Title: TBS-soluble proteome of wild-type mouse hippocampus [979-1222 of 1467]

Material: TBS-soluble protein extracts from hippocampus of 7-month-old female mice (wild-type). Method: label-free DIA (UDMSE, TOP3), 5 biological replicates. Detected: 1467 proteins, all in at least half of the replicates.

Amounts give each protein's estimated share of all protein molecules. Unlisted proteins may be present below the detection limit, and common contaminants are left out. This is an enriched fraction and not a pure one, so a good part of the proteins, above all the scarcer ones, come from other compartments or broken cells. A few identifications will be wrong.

Gene	Name	Abundance (%)	Seen in
Gspt1	Eukaryotic peptide chain release factor GTP-binding subunit ERF3A	0.013	5/5
Nudt21	Cleavage and polyadenylation specificity factor subunit 5	0.013	5/5
Snrpd1	Small nuclear ribonucleoprotein Sm D1	0.013	5/5
Rab6b	Ras-related protein Rab-6B	0.013	5/5
Eif3b	Eukaryotic translation initiation factor 3 subunit B	0.013	5/5
Dclk2	Serine/threonine-protein kinase DCLK2	0.013	5/5
Isyna1	Inositol-3-phosphate synthase 1	0.013	5/5
Rbbp7	Histone-binding protein RBBP7	0.013	5/5
Snx3	Sorting nexin-3	0.013	5/5
Arrb1	Beta-arrestin-1	0.013	5/5
Plp1	Myelin proteolipid protein	0.013	5/5
Copb2	Coatomer subunit beta'	0.013	5/5
Eci1	Enoyl-CoA delta isomerase 1, mitochondrial	0.013	5/5
Ufm1	Ubiquitin-fold modifier 1	0.013	4/5
Gstm7	Glutathione S-transferase Mu 7	0.013	5/5
Dcps	m7GpppX diphosphatase	0.013	5/5
Osbpl1a	Oxysterol-binding protein-related protein 1	0.013	4/5
Fubp1	Far upstream element-binding protein 1	0.013	5/5
Plec	Plectin	0.013	3/5
Nckipsd	NCK-interacting protein with SH3 domain	0.013	5/5
Guk1	Guanylate kinase	0.013	5/5
Psme1	Proteasome activator complex subunit 1	0.013	5/5
Snx27	Sorting nexin-27	0.013	5/5
Mcts1	Malignant T-cell-amplified sequence 1	0.012	5/5
Stk39	STE20/SPS1-related proline-alanine-rich protein kinase	0.012	5/5
Camkk1	Calcium/calmodulin-dependent protein kinase kinase 1	0.012	5/5
Klc2	Kinesin light chain 2	0.012	5/5
Ddah2	Putative hydrolase DDAH2	0.012	5/5
Rap1gap	Rap1 GTPase-activating protein 1	0.012	5/5
Pde1b	Dual specificity calcium/calmodulin-dependent 3',5'-cyclic nucleotide phosphodiesterase 1B	0.012	5/5
Prpsap2	Phosphoribosyl pyrophosphate synthase-associated protein 2	0.012	5/5
Tst	Thiosulfate sulfurtransferase	0.012	5/5
Pycr3	Pyrroline-5-carboxylate reductase 3	0.012	4/5
Krt19	Keratin, type I cytoskeletal 19	0.012	5/5
G6pdx	Glucose-6-phosphate 1-dehydrogenase X	0.012	5/5
Uchl5	Ubiquitin carboxyl-terminal hydrolase isozyme L5	0.012	4/5
Adprh	ADP-ribosylhydrolase ARH1	0.012	5/5
Csde1	Cold shock domain-containing protein E1	0.012	5/5
Cops3	COP9 signalosome complex subunit 3	0.012	5/5
Serpina1b	Alpha-1-antitrypsin 1-2	0.012	3/5
Psmd7	26S proteasome non-ATPase regulatory subunit 7	0.012	5/5
Erh	Enhancer of rudimentary homolog	0.012	4/5
Snx2	Sorting nexin-2	0.012	5/5
Pef1	Peflin	0.012	4/5
Atcay	Caytaxin	0.012	4/5
Cyfip2	Cytoplasmic FMR1-interacting protein 2	0.012	5/5
Them4	Acyl-coenzyme A thioesterase THEM4	0.012	4/5
Git1	ARF GTPase-activating protein GIT1	0.012	5/5
Rab6a	Ras-related protein Rab-6A	0.012	5/5
Picalm	Phosphatidylinositol-binding clathrin assembly protein	0.012	5/5
Anxa11	Annexin A11	0.012	5/5
Cyria	CYFIP-related Rac1 interactor A	0.012	5/5
Nampt	Nicotinamide phosphoribosyltransferase	0.012	5/5
Atp6v1g1	V-type proton ATPase subunit G 1	0.012	5/5
Rbbp4	Histone-binding protein RBBP4	0.012	5/5
Tagln	Transgelin	0.012	5/5
Epm2aip1	EPM2A-interacting protein 1	0.012	5/5
Wasl	Actin nucleation-promoting factor WASL	0.012	5/5
Ykt6	Synaptobrevin homolog YKT6	0.012	5/5
Bola2	BolA-like protein 2	0.012	4/5
Pals2	Protein PALS2	0.011	5/5
Kcnab2	Voltage-gated potassium channel subunit beta-2	0.011	5/5
Gas7	Growth arrest-specific protein 7	0.011	5/5
Ppp1r1b	Protein phosphatase 1 regulatory subunit 1B	0.011	5/5
Eif3i	Eukaryotic translation initiation factor 3 subunit I	0.011	5/5
Sec31a	Protein transport protein Sec31A	0.011	4/5
Cops7a	COP9 signalosome complex subunit 7a	0.011	5/5
Clic4	Chloride intracellular channel protein 4	0.011	5/5
Pcyt2	Ethanolamine-phosphate cytidylyltransferase	0.011	5/5
Pacsin2	Protein kinase C and casein kinase substrate in neurons protein 2	0.011	5/5
Dtd1	D-aminoacyl-tRNA deacylase 1	0.011	5/5
Alad	Delta-aminolevulinic acid dehydratase	0.011	5/5
Cryl1	Lambda-crystallin homolog	0.011	5/5
Fdps	Farnesyl pyrophosphate synthase	0.011	5/5
Kif1a	Kinesin-like protein KIF1A	0.011	5/5
Hexb	Beta-hexosaminidase subunit beta	0.011	4/5
Ddx3x	ATP-dependent RNA helicase DDX3X	0.011	5/5
Pcbp3	Poly(rC)-binding protein 3	0.011	4/5
Tagln2	Transgelin-2	0.011	5/5
Pepd	Xaa-Pro dipeptidase	0.011	5/5
Kpna3	Importin subunit alpha-4	0.011	5/5
Pafah1b3	Platelet-activating factor acetylhydrolase IB subunit alpha1	0.011	5/5
Prmt5	Protein arginine N-methyltransferase 5	0.011	5/5
Snrnp70	U1 small nuclear ribonucleoprotein 70 kDa	0.011	5/5
Atp1a2	Sodium/potassium-transporting ATPase subunit alpha-2	0.011	5/5
Stam	Signal transducing adapter molecule 1	0.011	5/5
Clip2	CAP-Gly domain-containing linker protein 2	0.011	5/5
Add3	Gamma-adducin	0.011	5/5
Abracl	Costars family protein ABRACL	0.011	4/5
Ap3m2	AP-3 complex subunit mu-2	0.011	5/5
Pgam2	Phosphoglycerate mutase 2	0.011	5/5
Dync1i2	Cytoplasmic dynein 1 intermediate chain 2	0.011	5/5
Gnpda1	Glucosamine-6-phosphate deaminase 1	0.011	5/5
Eri3	ERI1 exoribonuclease 3	0.011	4/5
Fn3krp	Ketosamine-3-kinase	0.011	5/5
Bles03	UPF0696 protein C11orf68 homolog	0.011	5/5
Srsf5	Serine/arginine-rich splicing factor 5	0.011	5/5
Psmd14	26S proteasome non-ATPase regulatory subunit 14	0.011	5/5
Iars1	Isoleucine--tRNA ligase, cytoplasmic	0.011	4/5
Gnb5	Guanine nucleotide-binding protein subunit beta-5	0.011	5/5
Cyfip1	Cytoplasmic FMR1-interacting protein 1	0.011	5/5
Bub3	Mitotic checkpoint protein BUB3	0.011	5/5
Wdr7	WD repeat-containing protein 7	0.011	4/5
Phf24	PHD finger protein 24	0.011	5/5
Prkar2b	cAMP-dependent protein kinase type II-beta regulatory subunit	0.011	5/5
Ptpn12	Tyrosine-protein phosphatase non-receptor type 12	0.011	3/5
Tiprl	TIP41-like protein	0.011	5/5
Cpne4	Copine-4	0.011	5/5
Gclc	Glutamate--cysteine ligase catalytic subunit	0.011	5/5
Capns1	Calpain small subunit 1	0.011	5/5
Aip	AH receptor-interacting protein	0.011	5/5
Crtc1	CREB-regulated transcription coactivator 1	0.011	5/5
U2af2	Splicing factor U2AF 65 kDa subunit	0.011	5/5
Cul5	Cullin-5	0.01	5/5
Tubb6	Tubulin beta-6 chain	0.01	5/5
Hnrnpa0	Heterogeneous nuclear ribonucleoprotein A0	0.01	5/5
Sh3gl1	Endophilin-A2	0.01	5/5
Anp32e	Acidic leucine-rich nuclear phosphoprotein 32 family member E	0.01	5/5
Gnat2	Guanine nucleotide-binding protein G(t) subunit alpha-2	0.01	4/5
Ddx6	Probable ATP-dependent RNA helicase DDX6	0.01	5/5
Pfdn6	Prefoldin subunit 6	0.01	4/5
Ubqln4	Ubiquilin-4	0.01	4/5
C1qa	Complement C1q subcomponent subunit A	0.01	5/5
Ppp2r5e	Serine/threonine-protein phosphatase 2A 56 kDa regulatory subunit epsilon isoform	0.01	4/5
Coro7	Coronin-7	0.01	5/5
Psph	Phosphoserine phosphatase	0.01	5/5
Dlg3	Disks large homolog 3	0.01	5/5
Celf2	CUGBP Elav-like family member 2	0.01	4/5
Naxd	ATP-dependent (S)-NAD(P)H-hydrate dehydratase	0.0099	4/5
Hebp1	Heme-binding protein 1	0.0099	4/5
Mars1	Methionine--tRNA ligase, cytoplasmic	0.0099	4/5
Galk1	Galactokinase	0.0099	5/5
Rapgef2	Rap guanine nucleotide exchange factor 2	0.0099	4/5
Ppm1h	Protein phosphatase 1H	0.0099	5/5
Capza1	F-actin-capping protein subunit alpha-1	0.0098	5/5
Ptgr2	Prostaglandin reductase 2	0.0098	5/5
Gatd1	Glutamine amidotransferase-like class 1 domain-containing protein 1	0.0097	5/5
Ppm1f	Protein phosphatase 1F	0.0097	5/5
Copz1	Coatomer subunit zeta-1	0.0097	4/5
Dnpep	Aspartyl aminopeptidase	0.0096	5/5
Nudt2	Bis(5'-nucleosyl)-tetraphosphatase [asymmetrical]	0.0096	5/5
Nmral1	NmrA-like family domain-containing protein 1	0.0096	5/5
Rph3a	Rabphilin-3A	0.0096	4/5
Hnrnpdl	Heterogeneous nuclear ribonucleoprotein D-like	0.0096	5/5
Atp2a3	Sarcoplasmic/endoplasmic reticulum calcium ATPase 3	0.0096	5/5
Srsf7	Serine/arginine-rich splicing factor 7	0.0095	5/5
Snap47	Synaptosomal-associated protein 47	0.0095	5/5
Dpp3	Dipeptidyl peptidase 3	0.0095	5/5
Eif3d	Eukaryotic translation initiation factor 3 subunit D	0.0095	5/5
Pdgfra	Platelet-derived growth factor receptor alpha	0.0094	5/5
Pak3	Serine/threonine-protein kinase PAK 3	0.0094	5/5
Msn	Moesin	0.0094	5/5
Cnn3	Calponin-3	0.0093	5/5
Asns	Asparagine synthetase [glutamine-hydrolyzing]	0.0093	5/5
Flt1	Vascular endothelial growth factor receptor 1	0.0093	4/5
Pithd1	PITH domain-containing protein 1	0.0093	5/5
Rars1	Arginine--tRNA ligase, cytoplasmic	0.0093	4/5
Pygl	Glycogen phosphorylase, liver form	0.0092	5/5
Rpl38	Large ribosomal subunit protein eL38	0.0092	3/5
Farsa	Phenylalanine--tRNA ligase alpha subunit	0.0092	5/5
Snrpf	Small nuclear ribonucleoprotein F	0.0092	5/5
Eipr1	EARP and GARP complex-interacting protein 1	0.0092	4/5
Arfgap1	ADP-ribosylation factor GTPase-activating protein 1	0.0092	5/5
Lin7c	Protein lin-7 homolog C	0.0091	4/5
Adissp	Adipose-secreted signaling protein	0.0091	3/5
Psmd8	26S proteasome non-ATPase regulatory subunit 8	0.0091	5/5
Tsnax	Translin-associated protein X	0.009	5/5
Sntb1	Beta-1-syntrophin	0.009	3/5
Dctn4	Dynactin subunit 4	0.009	5/5
Ldhc	L-lactate dehydrogenase C chain	0.0089	5/5
Nt5dc3	5'-nucleotidase domain-containing protein 3	0.0089	5/5
Apex1	DNA repair nuclease/redox regulator APEX1	0.0088	5/5
Psmd12	26S proteasome non-ATPase regulatory subunit 12	0.0088	4/5
Tars1	Threonine--tRNA ligase 1, cytoplasmic	0.0088	5/5
Vps26b	Vacuolar protein sorting-associated protein 26B	0.0087	5/5
Ppp1r2	Protein phosphatase inhibitor 2	0.0087	4/5
Ppp6c	Serine/threonine-protein phosphatase 6 catalytic subunit	0.0087	5/5
Akr1b8	Aldose reductase-related protein 2	0.0087	4/5
Akr1e2	1,5-anhydro-D-fructose reductase	0.0086	5/5
Ciapin1	Anamorsin	0.0086	4/5
Cpne7	Copine-7	0.0086	5/5
Ehd4	EH domain-containing protein 4	0.0085	5/5
Fermt2	Fermitin family homolog 2	0.0085	5/5
Adprs	ADP-ribosylhydrolase ARH3	0.0085	5/5
Vat1	Synaptic vesicle membrane protein VAT-1 homolog	0.0084	5/5
Dlg5	Disks large homolog 5	0.0084	4/5
Clic6	Chloride intracellular channel protein 6	0.0084	4/5
Ephx2	Bifunctional epoxide hydrolase 2	0.0084	5/5
Q91V76	Ester hydrolase C11orf54 homolog	0.0084	5/5
Rab2a	Ras-related protein Rab-2A	0.0083	5/5
Serpina1c	Alpha-1-antitrypsin 1-3	0.0083	5/5
Fah	Fumarylacetoacetase	0.0083	5/5
S100a13	Protein S100-A13	0.0083	4/5
Ncs1	Neuronal calcium sensor 1	0.0083	5/5
Matr3	Matrin-3	0.0082	3/5
Eif3g	Eukaryotic translation initiation factor 3 subunit G	0.0082	5/5
Ptbp2	Polypyrimidine tract-binding protein 2	0.0082	4/5
Tcea1	Transcription elongation factor A protein 1	0.0082	5/5
Rab5a	Ras-related protein Rab-5A	0.0082	5/5
Kpna4	Importin subunit alpha-3	0.0082	5/5
Psmd3	26S proteasome non-ATPase regulatory subunit 3	0.0081	5/5
Lars1	Leucine--tRNA ligase, cytoplasmic	0.0081	4/5
Actn3	Alpha-actinin-3	0.0081	5/5
Alyref	THO complex subunit 4	0.0081	5/5
Ubxn6	UBX domain-containing protein 6	0.0081	5/5
Wdr47	WD repeat-containing protein 47	0.0081	4/5
Pcca	Propionyl-CoA carboxylase alpha chain, mitochondrial	0.0081	4/5
Prps2	Ribose-phosphate pyrophosphokinase 2	0.0081	4/5
Mgll	Monoglyceride lipase	0.0081	5/5
Uso1	General vesicular transport factor p115	0.0081	4/5
Ruvbl1	RuvB-like 1	0.0081	5/5
Hnmt	Histamine N-methyltransferase	0.008	4/5
Eif3j1	Eukaryotic translation initiation factor 3 subunit J-A	0.008	5/5
Pgk2	Phosphoglycerate kinase 2	0.008	5/5
Myg1	MYG1 exonuclease	0.008	4/5
Prune1	Exopolyphosphatase PRUNE1	0.008	5/5
Camk4	Calcium/calmodulin-dependent protein kinase type IV	0.008	5/5
Oga	Protein O-GlcNAcase	0.008	4/5
Srsf4	Serine/arginine-rich splicing factor 4	0.0079	5/5
Gpx1	Glutathione peroxidase 1	0.0079	5/5
Eif3e	Eukaryotic translation initiation factor 3 subunit E	0.0079	5/5
Ppib	Peptidyl-prolyl cis-trans isomerase B	0.0079	5/5
Trim3	Tripartite motif-containing protein 3	0.0079	5/5
Kdr	Vascular endothelial growth factor receptor 2	0.0079	5/5
Lin7a	Protein lin-7 homolog A	0.0079	4/5
Arcn1	Coatomer subunit delta	0.0079	4/5
Necab2	N-terminal EF-hand calcium-binding protein 2	0.0078	4/5
Adh7	All-trans-retinol dehydrogenase [NAD(+)] ADH7	0.0078	4/5
Hdlbp	Vigilin	0.0077	3/5
Acad8	Isobutyryl-CoA dehydrogenase, mitochondrial	0.0077	4/5
Rnf14	E3 ubiquitin-protein ligase RNF14	0.0077	4/5
Nif3l1	NIF3-like protein 1	0.0077	4/5
Aprt	Adenine phosphoribosyltransferase	0.0077	4/5
Ube3a	Ubiquitin-protein ligase E3A	0.0077	5/5
Ap3b2	AP-3 complex subunit beta-2	0.0076	4/5
Rab3b	Ras-related protein Rab-3B	0.0075	5/5
Rab3d	Ras-related protein Rab-3D	0.0074	5/5
Ccsap	Centriole, cilia and spindle-associated protein	0.0074	4/5
Map2k6	Dual specificity mitogen-activated protein kinase kinase 6	0.0074	4/5
Snx6	Sorting nexin-6	0.0074	5/5
Dcun1d1	DCN1-like protein 1	0.0073	5/5
Ssb	Lupus La protein homolog	0.0073	4/5
Hsd17b10	3-hydroxyacyl-CoA dehydrogenase type-2	0.0073	5/5
Ryk	Tyrosine-protein kinase RYK	0.0073	3/5